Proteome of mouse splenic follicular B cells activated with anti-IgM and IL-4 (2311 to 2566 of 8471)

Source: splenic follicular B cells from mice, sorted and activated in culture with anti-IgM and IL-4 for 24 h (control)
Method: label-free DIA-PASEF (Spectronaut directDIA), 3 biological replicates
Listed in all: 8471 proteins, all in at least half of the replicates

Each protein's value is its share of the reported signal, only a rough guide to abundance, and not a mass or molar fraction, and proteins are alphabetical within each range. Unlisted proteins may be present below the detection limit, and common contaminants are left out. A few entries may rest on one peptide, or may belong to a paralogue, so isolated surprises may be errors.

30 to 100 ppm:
Aak1; Abcf3; Abi3; Acbd3; Acy1; Adam10; Ahcyl1; Ahnak.
Akr1b10; Alg2; Anxa1; Araf; Arhgap15; Arl8b; Arpp19; Atp2a1.
Atr; Auh; Bcar3; Becn1; Bid; Brd2; Brk1; Carmil2.
Casp3; Cc2d1b; Cd48; Cdk5rap3; Cenpc; Cept1; Chmp3; Cisd2.
Cmah; Cnot9; Cnpy3; Coasy; Cog1; Cog2; Cryl1; Csnk1d.
Ctc1; Ctsa; Ctsd; Cwc22; Cyc1; Dap3; Dcaf13; Ddx10.
Ddx31; Ddx52; Def6; Derl1; Dgka; Dhx57; Dimt1; Dis3l2.
Dnaja3; Dnmt3a; Dr1; Drap1; Ebna1bp2; Ecd; Eml3; Ermp1.
Esyt2; Etfdh; Ethe1; Exosc5; Fam50a; Fgd3; Fhl3; Ganc.
Gatd1; Gbp3; Gcdh; Gclc; Gfm2; Ggct; Golga2; Gosr2.
Gpcpd1; Gtf2f2; Hacd3; Hdhd5; Impdh1; Inpp1; Inpp5f; Ints5.
Ist1; Itprip; Kbtbd11; Keap1; Kif2a; Klc1; Kpna2; Krr1.
Kyat3; Lamtor3; Lrch3; Ly6d; Magt1; Man2a1; Mapre2; Mau2.
Mbnl1; Mccc1; Med1; Med14; Memo1; Mios; Mocs3; Mpdu1.
Mrpl12; Mrpl15; Mrps27; Mtarc2; Mtnd5; Naa40; Napsa; Ndufb7.
Ndufb8; Ndufc2; Ndufs7; Necap2; Nelfe; Nemf; Nif3l1; Nipsnap2.
Nmd3; Nol10; Nsmaf; Nt5c3a; Nt5dc1; Nub1; Nudcd3; Nup35.
Nup37; Osbpl5; Osbpl8; Ig heavy chain V region AC38 205.12 (P06330); Parp4; Pcf11; Pcyox1; Pdap1.
Pfkfb4; Phf6; Pikfyve; Pin1; Pip4k2c; Pip5k1c; Plbd2; Pogz.
Polr2c; Ppat; Ppm1b; Ppme1; Ppp1r8; Ppp5c; Prex1; Prkag1.
Prxl2a; Rab10; Ralgapb; Ralgps2; Rapgef6; Rarres2; Rbm42; Rbm7.
Rfx1; Rfx5; Ric8a; Rnf40; Rpp40; Rragb; Rsu1; Rtn4.
Sap18; Sars2; Scaf8; Scly; Scyl1; Scyl2; Sdhc; Sec24a.
Sema4b; Serpinb9; Setd1a; Setx; Sf3b5; Sin3b; Sirt7; Slc1a5.
Smad1; Smad2; Smarce1; Smc6; Smyd5; Sp140; Spg11; Spryd4.
Srp9; Srsf9; Ssr1; Stat4; Stat5b; Stim1; Stxbp3; Sugp1.
Surf6; Tbcc; Tbce; Tbk1; Tecr; Thada; Thoc3; Timm23.
Tmed2; Tmem167a; Tmem214; Tradd; Traf3ip3; Trim14; Trim5; Trmt1l.
Trmt5; Txn2; Ube3c; Ubqln2; Ubqln4; Ubxn7; Uqcrb; Uqcrfs1.
Usp22; Usp25; Utp15; Utp25; Vps13a; Vps41; Vps4a; Vps8.
Vwa5a; Wdr33; Wdr48; Wdr59; Wiz; Wtap; Ythdc2; Yy1.
Zc3h14; Zc3h15; Zmynd8; Znf22; Znf512; Znf593; Znf622; Zyx.